**Saccharomyces cerevisiae Origin recognition complex subunit 2 (ORC2)**

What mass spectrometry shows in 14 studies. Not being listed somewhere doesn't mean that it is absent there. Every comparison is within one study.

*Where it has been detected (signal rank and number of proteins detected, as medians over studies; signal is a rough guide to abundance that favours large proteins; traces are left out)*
• cultured cells  no. 2800 of 4200 (6 studies, 2000 to 3000)

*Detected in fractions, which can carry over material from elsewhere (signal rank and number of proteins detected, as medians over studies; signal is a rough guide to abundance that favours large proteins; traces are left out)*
• cultured cells, chromatin  no. 800 of 4300 (2 studies, 720 to 880)

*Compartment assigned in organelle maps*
• nucleus  yeast cells

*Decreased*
• chromatin fraction of alpha-factor G1-arrested Saccharomyces cerevisiae cells; Zeocin vs untreated, in wild-type cells: 1.8-fold (n=3)

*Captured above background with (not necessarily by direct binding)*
• pull-downs with DNA baits from soluble protein extracts of telomerase-negative (tlc1) Saccharomyces cerevisiae cells at senescence; telomeric DNA bait vs control DNA bait pull-down: 3.7-fold (n=4)

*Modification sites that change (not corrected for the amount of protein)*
• S16 phosphorylation (P32833): Saccharomyces cerevisiae cells grown in synthetic dextrose complete medium; rapamycin for 1 h vs untreated, in npr1 deletion cells: 1.5-fold lower (n=3)
• S16 phosphorylation (P32833): Saccharomyces cerevisiae BY4741 cells; starvation vs exponential growth: quantified only in Exponential (n=2)
• S16 and/or S20 phosphorylation (P32833): Saccharomyces cerevisiae cells grown in SD medium; heat shock vs exponential growth, both untreated: 2.2-fold higher (n=3)
• S164 phosphorylation (P32833): Saccharomyces cerevisiae wild-type cells grown in synthetic dextrose complete medium; nitrogen starvation vs exponential growth, wild type: 1.8-fold higher (n=6)
• S166 phosphorylation (P32833): Saccharomyces cerevisiae wild-type cells grown in synthetic dextrose complete medium; nitrogen starvation vs exponential growth, wild type: 1.7-fold higher (n=6)
• S166 phosphorylation (P32833): Saccharomyces cerevisiae BY4741 cells; starvation vs exponential growth: quantified only in Exponential (n=2)
• S188 phosphorylation (P32833): Saccharomyces cerevisiae cells grown in synthetic dextrose complete medium; rapamycin for 1 h vs untreated, in npr1 deletion cells: 1.5-fold lower (n=3)
• S20 phosphorylation (P32833): Saccharomyces cerevisiae BY4741 cells; starvation vs exponential growth: quantified only in Exponential (n=2)
• T174 phosphorylation (P32833): Saccharomyces cerevisiae cells grown in synthetic dextrose complete medium; rapamycin for 1 h vs untreated, in npr1 deletion cells: 2.4-fold lower (n=3)
• T174 phosphorylation (P32833): Saccharomyces cerevisiae wild-type cells grown in synthetic dextrose complete medium; nitrogen starvation vs exponential growth, wild type: 2.3-fold lower (n=6)
• T217 phosphorylation (P32833): Saccharomyces cerevisiae BY4741 cells; starvation vs exponential growth: 2.1-fold higher (n=2)
• T219 phosphorylation (P32833): Saccharomyces cerevisiae wild-type cells grown in synthetic dextrose complete medium; nitrogen starvation vs exponential growth, wild type: 2.1-fold lower (n=6)
• T70 phosphorylation (P32833): Saccharomyces cerevisiae cells grown in synthetic dextrose complete medium; rapamycin for 1 h vs untreated, in npr1 deletion cells: 1.9-fold lower (n=3)
• T70 phosphorylation (P32833): Saccharomyces cerevisiae wild-type cells grown in synthetic dextrose complete medium; nitrogen starvation vs exponential growth, wild type: 1.6-fold lower (n=6)